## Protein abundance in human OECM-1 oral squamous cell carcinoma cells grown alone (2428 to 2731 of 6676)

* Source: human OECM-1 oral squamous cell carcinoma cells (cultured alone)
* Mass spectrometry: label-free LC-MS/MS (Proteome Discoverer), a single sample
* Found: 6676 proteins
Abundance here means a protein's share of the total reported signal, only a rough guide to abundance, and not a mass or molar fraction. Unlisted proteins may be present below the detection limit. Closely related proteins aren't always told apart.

rank	gene	description	share (ppm)
2428	MAPKAPK3	MAP kinase-activated protein kinase 3	33
2429	FTSJ3	pre-rRNA 2'-O-ribose RNA methyltransferase FTSJ3	33
2430	TRIT1	tRNA dimethylallyltransferase	33
2431	BAIAP2L1	BAR/IMD domain-containing adapter protein 2-like 1	33
2432	UBQLN2	Ubiquilin-2	33
2433	ACTR10	Actin-related protein 10	33
2434	SNX9	Sorting nexin-9	33
2435	LBR	Delta(14)-sterol reductase LBR	33
2436	MAVS	Mitochondrial antiviral-signaling protein	33
2437	MRPS18B	Small ribosomal subunit protein mS40	33
2438	CCDC124	Coiled-coil domain-containing protein 124	33
2439	UBIAD1	UbiA prenyltransferase domain-containing protein 1	33
2440	JMJD6	Bifunctional arginine demethylase and lysyl-hydroxylase JMJD6	33
2441	STX5	Syntaxin-5	33
2442	INTS3	Integrator complex subunit 3	33
2443	YY1	Transcriptional repressor protein YY1	32
2444	NUDT9	ADP-ribose pyrophosphatase, mitochondrial	32
2445	MTR	Methionine synthase	32
2446	VPS53	Vacuolar protein sorting-associated protein 53 homolog	32
2447	SACM1L	Phosphatidylinositol-3-phosphatase SAC1	32
2448	TATDN1	Deoxyribonuclease TATDN1	32
2449	TRADD	Tumor necrosis factor receptor type 1-associated DEATH domain protein	32
2450	GRK2	Beta-adrenergic receptor kinase 1	32
2451	LIN7C	Protein lin-7 homolog C	32
2452	GLA	Alpha-galactosidase A	32
2453	TBC1D15	TBC1 domain family member 15	32
2454	NDUFB9	NADH dehydrogenase [ubiquinone] 1 beta subcomplex subunit 9	32
2455	NT5C3A	Cytosolic 5'-nucleotidase 3A	32
2456	NPC1	NPC intracellular cholesterol transporter 1	32
2457	EPB41L1	Band 4.1-like protein 1	32
2458	GNAI1	Guanine nucleotide-binding protein G(i) subunit alpha-1	32
2459	PRIM1	DNA primase small subunit	32
2460	RAB23	Ras-related protein Rab-23	32
2461	NIPSNAP1	Protein NipSnap homolog 1	32
2462	PTPN12	Tyrosine-protein phosphatase non-receptor type 12	32
2463	CFAP20	Cilia- and flagella-associated protein 20	32
2464	CASP1	Caspase-1	32
2465	GLYR1	Cytokine-like nuclear factor N-PAC	32
2466	APOOL	MICOS complex subunit MIC27	32
2467	XPO4	Exportin-4	32
2468	ZRANB2	Zinc finger Ran-binding domain-containing protein 2	32
2469	SNRPC	U1 small nuclear ribonucleoprotein C	32
2470	GLTP	Glycolipid transfer protein	32
2471	NUDT3	Diphosphoinositol polyphosphate phosphohydrolase 1	32
2472	PRKRA	Interferon-inducible double-stranded RNA-dependent protein kinase activator A	32
2473	EXOC5	Exocyst complex component 5	32
2474	MOV10	Helicase MOV-10	32
2475	GRIPAP1	GRIP1-associated protein 1	32
2476	QSER1	Glutamine and serine-rich protein 1	32
2477	PPP1CC	Serine/threonine-protein phosphatase PP1-gamma catalytic subunit	32
2478	MGMT	Methylated-DNA--protein-cysteine methyltransferase	32
2479	KIF23	Kinesin-like protein KIF23	32
2480	TIAM1	Rho guanine nucleotide exchange factor TIAM1	32
2481	L2HGDH	L-2-hydroxyglutarate dehydrogenase, mitochondrial	32
2482	HECTD3	E3 ubiquitin-protein ligase HECTD3	32
2483	COX6C	Cytochrome c oxidase subunit 6C	32
2484	PLIN4	Perilipin-4	32
2485	RAP1A	Ras-related protein Rap-1A	31
2486	TP53BP1	TP53-binding protein 1	31
2487	NUDCD3	NudC domain-containing protein 3	31
2488	KIF14	Kinesin-like protein KIF14	31
2489	MRPL28	Large ribosomal subunit protein bL28m	31
2490	RFC1	Replication factor C subunit 1	31
2491	TOR1B	Torsin-1B	31
2492	FAM83D	Protein FAM83D	31
2493	SRSF5	Serine/arginine-rich splicing factor 5	31
2494	STXBP1	Syntaxin-binding protein 1	31
2495	TUT7	Terminal uridylyltransferase 7	31
2496	CDK7	Cyclin-dependent kinase 7	31
2497	ILVBL	2-hydroxyacyl-CoA lyase 2	31
2498	PATJ	InaD-like protein	31
2499	CASP7	Caspase-7	31
2500	AXL	Tyrosine-protein kinase receptor UFO	31
2501	RBM28	RNA-binding protein 28	31
2502	PURA	Transcriptional activator protein Pur-alpha	31
2503	POLR1E	DNA-directed RNA polymerase I subunit RPA49	31
2504	NXN	Nucleoredoxin	31
2505	VPS28	Vacuolar protein sorting-associated protein 28 homolog	31
2506	SYPL1	Synaptophysin-like protein 1	31
2507	DHX36	ATP-dependent DNA/RNA helicase DHX36	31
2508	SKIC2	Superkiller complex protein 2	31
2509	GIT2	ARF GTPase-activating protein GIT2	31
2510	SMG1	Serine/threonine-protein kinase SMG1	31
2511	AURKB	Aurora kinase B	31
2512	RING1	E3 ubiquitin-protein ligase RING1	31
2513	POLR2H	DNA-directed RNA polymerases I, II, and III subunit RPABC3	31
2514	SELENBP1	Methanethiol oxidase	31
2515	DCUN1D5	DCN1-like protein 5	31
2516	PMVK	Phosphomevalonate kinase	31
2517	MRPS30	Large ribosomal subunit protein mL65	31
2518	DUS3L	tRNA-dihydrouridine(47) synthase [NAD(P)(+)]-like	31
2519	FLOT2	Flotillin-2	31
2520	SHC1	SHC-transforming protein 1	31
2521	DBI	Acyl-CoA-binding protein	31
2522	DCXR	L-xylulose reductase	31
2523	LSM2	U6 snRNA-associated Sm-like protein LSm2	31
2524	SLC25A10	Mitochondrial dicarboxylate carrier	30
2525	DNM1	Dynamin-1	30
2526	CDC123	Translation initiation factor eIF2 assembly protein	30
2527	TTF2	Transcription termination factor 2	30
2528	LRRC8D	Volume-regulated anion channel subunit LRRC8D	30
2529	CHD1	Chromodomain-helicase-DNA-binding protein 1	30
2530	INTS7	Integrator complex subunit 7	30
2531	ADA	Adenosine deaminase	30
2532	NUBP1	Cytosolic Fe-S cluster assembly factor NUBP1	30
2533	NKRF	NF-kappa-B-repressing factor	30
2534	NOC3L	Nucleolar complex protein 3 homolog	30
2535	CALU	Calumenin	30
2536	RAB13	Ras-related protein Rab-13	30
2537	KDM5C	Lysine-specific demethylase 5C	30
2538	PLRG1	Pleiotropic regulator 1	30
2539	APOL2	Apolipoprotein L2	30
2540	AP1S1	AP-1 complex subunit sigma-1A	30
2541	TRMT61A	tRNA (adenine(58)-N(1))-methyltransferase catalytic subunit TRMT61A	30
2542	WDR70	WD repeat-containing protein 70	30
2543	RAD18	E3 ubiquitin-protein ligase RAD18	30
2544	SHPK	Sedoheptulokinase	30
2545	PTPN23	Tyrosine-protein phosphatase non-receptor type 23	30
2546	VAMP7	Vesicle-associated membrane protein 7	30
2547	SMARCB1	SWI/SNF-related matrix-associated actin-dependent regulator of chromatin subfamily B member 1	30
2548	STIM1	Stromal interaction molecule 1	30
2549	DPP4	Dipeptidyl peptidase 4	30
2550	MAP7D1	MAP7 domain-containing protein 1	30
2551	FASTKD2	FAST kinase domain-containing protein 2, mitochondrial	30
2552	NFIC	Nuclear factor 1 C-type	29
2553	C8orf33	UPF0488 protein C8orf33	29
2554	CLTA	Clathrin light chain A	29
2555	CLPTM1	Putative lipid scramblase CLPTM1	29
2556	PLXNA1	Plexin-A1	29
2557	WAPL	Wings apart-like protein homolog	29
2558	CRYBG1	Beta/gamma crystallin domain-containing protein 1	29
2559	POP7	Ribonuclease P protein subunit p20	29
2560	MBD3	Methyl-CpG-binding domain protein 3	29
2561	QSOX1	Sulfhydryl oxidase 1	29
2562	EMC8	ER membrane protein complex subunit 8	29
2563	KIAA1217	Sickle tail protein homolog	29
2564	ERC1	ELKS/Rab6-interacting/CAST family member 1	29
2565	TAOK3	Serine/threonine-protein kinase TAO3	29
2566	RANBP6	Ran-binding protein 6	29
2567	RAB3IP	Rab-3A-interacting protein	29
2568	NIP7	60S ribosome subunit biogenesis protein NIP7 homolog	29
2569	LTN1	E3 ubiquitin-protein ligase listerin	29
2570	TLE3	Transducin-like enhancer protein 3	29
2571	MED12	Mediator of RNA polymerase II transcription subunit 12	29
2572	RPP40	Ribonuclease P protein subunit p40	29
2573	STX3	Syntaxin-3	29
2574	QTRT1	Queuine tRNA-ribosyltransferase catalytic subunit 1	29
2575	HAGH	Hydroxyacylglutathione hydrolase, mitochondrial	29
2576	GPKOW	G-patch domain and KOW motifs-containing protein	29
2577	OS9	Protein OS-9	29
2578	CLMN	Calmin	29
2579	NUFIP2	FMR1-interacting protein NUFIP2	29
2580	ABHD11	sn-1-specific diacylglycerol lipase ABHD11	29
2581	EXOSC5	Exosome complex component RRP46	29
2582	GPN1	GPN-loop GTPase 1	29
2583	MRPS25	Small ribosomal subunit protein mS25	29
2584	FKBP15	FK506-binding protein 15	29
2585	FKBP9	Peptidyl-prolyl cis-trans isomerase FKBP9	29
2586	EMC3	ER membrane protein complex subunit 3	29
2587	DCTN4	Dynactin subunit 4	29
2588	IREB2	Iron-responsive element-binding protein 2	29
2589	ATP6V1H	V-type proton ATPase subunit H	29
2590	VAMP8	Vesicle-associated membrane protein 8	29
2591	GALM	Galactose mutarotase	29
2592	ZNF622	Cytoplasmic 60S subunit biogenesis factor ZNF622	29
2593	NDUFS7	NADH dehydrogenase [ubiquinone] iron-sulfur protein 7, mitochondrial	29
2594	VWA8	von Willebrand factor A domain-containing protein 8	29
2595	AGK	Acylglycerol kinase, mitochondrial	29
2596	PFDN1	Prefoldin subunit 1	29
2597	CHMP3	Charged multivesicular body protein 3	29
2598	GET4	Golgi to ER traffic protein 4 homolog	29
2599	ADAM15	Disintegrin and metalloproteinase domain-containing protein 15	29
2600	NDE1	Nuclear distribution protein nudE homolog 1	29
2601	PHF5A	PHD finger-like domain-containing protein 5A	28
2602	ARHGAP18	Rho GTPase-activating protein 18	28
2603	WDR11	WD repeat-containing protein 11	28
2604	PPIL4	Peptidyl-prolyl cis-trans isomerase-like 4	28
2605	PPP1R10	Serine/threonine-protein phosphatase 1 regulatory subunit 10	28
2606	PPP4R2	Serine/threonine-protein phosphatase 4 regulatory subunit 2	28
2607	DNAJC10	DnaJ homolog subfamily C member 10	28
2608	HBS1L	HBS1-like protein	28
2609	PEX11B	Peroxisomal membrane protein 11B	28
2610	WBP2	WW domain-binding protein 2	28
2611	INTS13	Integrator complex subunit 13	28
2612	CARHSP1	Calcium-regulated heat-stable protein 1	28
2613	NSUN5	28S rRNA (cytosine-C(5))-methyltransferase	28
2614	SEMA4B	Semaphorin-4B	28
2615	HIBCH	3-hydroxyisobutyryl-CoA hydrolase, mitochondrial	28
2616	ATE1	Arginyl-tRNA--protein transferase 1	28
2617	EIF4E2	Eukaryotic translation initiation factor 4E type 2	28
2618	PARD3	Partitioning defective 3 homolog	28
2619	RPP30	Ribonuclease P protein subunit p30	28
2620	DCTD	Deoxycytidylate deaminase	28
2621	RABGGTA	Geranylgeranyl transferase type-2 subunit alpha	28
2622	NELFA	Negative elongation factor A	28
2623	ISG20L2	Interferon-stimulated 20 kDa exonuclease-like 2	28
2624	GLMN	Glomulin	28
2625	SLC4A1AP	Kanadaptin	28
2626	VPS33A	Vacuolar protein sorting-associated protein 33A	28
2627	FKBP11	Peptidyl-prolyl cis-trans isomerase FKBP11	28
2628	NCOR2	Nuclear receptor corepressor 2	28
2629	PROSER2	Proline and serine-rich protein 2	28
2630	PHF3	PHD finger protein 3	28
2631	BCS1L	Mitochondrial chaperone BCS1	28
2632	NEDD4	E3 ubiquitin-protein ligase NEDD4	28
2633	MED20	Mediator of RNA polymerase II transcription subunit 20	28
2634	MMAB	Corrinoid adenosyltransferase MMAB	28
2635	AP3S1	AP-3 complex subunit sigma-1	28
2636	PPP2R5A	Serine/threonine-protein phosphatase 2A 56 kDa regulatory subunit alpha isoform	28
2637	AFG2A	ATPase family gene 2 protein homolog A	28
2638	TBC1D2	TBC1 domain family member 2A	28
2639	SAR1B	Small COPII coat GTPase SAR1B	28
2640	RBM15	RNA-binding protein 15	28
2641	CHLSN	Protein cholesin	28
2642	SDAD1	Protein SDA1 homolog	28
2643	FTL	Ferritin light chain	28
2644	ACYP1	Acylphosphatase-1	28
2645	MMUT	Methylmalonyl-CoA mutase, mitochondrial	28
2646	TBC1D9B	TBC1 domain family member 9B	28
2647	MRPL43	Large ribosomal subunit protein mL43	28
2648	METTL13	eEF1A lysine and N-terminal methyltransferase	27
2649	RARS2	Probable arginine--tRNA ligase, mitochondrial	27
2650	BRD4	Bromodomain-containing protein 4	27
2651	TRMT5	tRNA (guanine(37)-N(1))-methyltransferase	27
2652	ABHD14B	Putative protein-lysine deacylase ABHD14B	27
2653	BTF3L4	Transcription factor BTF3 homolog 4	27
2654	SURF4	Surfeit locus protein 4	27
2655	TRIR	Telomerase RNA component interacting RNase	27
2656	BCAT1	Branched-chain-amino-acid aminotransferase, cytosolic	27
2657	CDK9	Cyclin-dependent kinase 9	27
2658	EXOC2	Exocyst complex component 2	27
2659	LSM3	U6 snRNA-associated Sm-like protein LSm3	27
2660	GSK3A	Glycogen synthase kinase-3 alpha	27
2661	TP53RK	EKC/KEOPS complex subunit TP53RK	27
2662	LEMD3	Inner nuclear membrane protein Man1	27
2663	ATG4B	Cysteine protease ATG4B	27
2664	MORF4L1	Mortality factor 4-like protein 1	27
2665	CNOT7	CCR4-NOT transcription complex subunit 7	27
2666	GUK1	Guanylate kinase	27
2667	HELLS	Lymphoid-specific helicase	27
2668	HSPA4L	Heat shock 70 kDa protein 4L	27
2669	TMED4	Transmembrane emp24 domain-containing protein 4	27
2670	UPF2	Regulator of nonsense transcripts 2	27
2671	POGZ	Pogo transposable element with ZNF domain	27
2672	TRAFD1	TRAF-type zinc finger domain-containing protein 1	27
2673	KIF1B	Kinesin-like protein KIF1B	27
2674	BCKDK	Branched-chain alpha-ketoacid dehydrogenase kinase	27
2675	WNK1	Serine/threonine-protein kinase WNK1	27
2676	COL5A2	Collagen alpha-2(V) chain	27
2677	ERLEC1	Endoplasmic reticulum lectin 1	27
2678	ADISSP	Adipose-secreted signaling protein	27
2679	QRICH1	Transcriptional regulator QRICH1	27
2680	OTULIN	Ubiquitin thioesterase otulin	27
2681	SH3BP5L	SH3 domain-binding protein 5-like	27
2682	ANAPC5	Anaphase-promoting complex subunit 5	27
2683	RAB4A	Ras-related protein Rab-4A	27
2684	PSMF1	Proteasome inhibitor PI31 subunit	27
2685	RALA	Ras-related protein Ral-A	27
2686	CC2D1A	Coiled-coil and C2 domain-containing protein 1A	27
2687	TFB2M	Dimethyladenosine transferase 2, mitochondrial	27
2688	GALNT3	Polypeptide N-acetylgalactosaminyltransferase 3	27
2689	DAGLB	Diacylglycerol lipase-beta	27
2690	CCDC51	Mitochondrial potassium channel	27
2691	COX5A	Cytochrome c oxidase subunit 5A, mitochondrial	27
2692	PTGR1	Prostaglandin reductase 1	27
2693	PCID2	PCI domain-containing protein 2	27
2694	COG7	Conserved oligomeric Golgi complex subunit 7	27
2695	ATL2	Atlastin-2	27
2696	TEX264	Testis-expressed protein 264	27
2697	MIA3	Transport and Golgi organization protein 1 homolog	27
2698	MRPL16	Large ribosomal subunit protein uL16m	26
2699	BANF1	Barrier-to-autointegration factor	26
2700	ACOT13	Acyl-coenzyme A thioesterase 13	26
2701	TRMT1L	tRNA (guanine(27)-N(2))-dimethyltransferase	26
2702	ATP5MG	ATP synthase F(0) complex subunit g, mitochondrial	26
2703	IPO8	Importin-8	26
2704	TYMP	Thymidine phosphorylase	26
2705	ARFGAP2	ADP-ribosylation factor GTPase-activating protein 2	26
2706	GMEB1	Glucocorticoid modulatory element-binding protein 1	26
2707	GPD1L	Glycerol-3-phosphate dehydrogenase 1-like protein	26
2708	RXRB	Retinoic acid receptor RXR-beta	26
2709	CACTIN	Splicing factor Cactin	26
2710	TRAPPC5	Trafficking protein particle complex subunit 5	26
2711	THEM6	Protein THEM6	26
2712	ZMAT2	Zinc finger matrin-type protein 2	26
2713	CEP170	Centrosomal protein of 170 kDa	26
2714	GNL2	Nucleolar GTP-binding protein 2	26
2715	RABGGTB	Geranylgeranyl transferase type-2 subunit beta	26
2716	RBM34	RNA-binding protein 34	26
2717	DTD1	D-aminoacyl-tRNA deacylase 1	26
2718	NUP35	Nucleoporin NUP35	26
2719	OASL	2'-5'-oligoadenylate synthase-like protein	26
2720	UBXN7	UBX domain-containing protein 7	26
2721	DDX20	Probable ATP-dependent RNA helicase DDX20	26
2722	MAP7D3	MAP7 domain-containing protein 3	26
2723	RNF214	RING finger protein 214	26
2724	TASOR	Protein TASOR	26
2725	MPI	Mannose-6-phosphate isomerase	26
2726	DHODH	Dihydroorotate dehydrogenase (quinone), mitochondrial	26
2727	EXOC3	Exocyst complex component 3	26
2728	GORASP2	Golgi reassembly-stacking protein 2	26
2729	THOC5	THO complex subunit 5	26
2730	RRP9	U3 small nucleolar RNA-interacting protein 2	26
2731	ANKZF1	tRNA endonuclease ANKZF1	26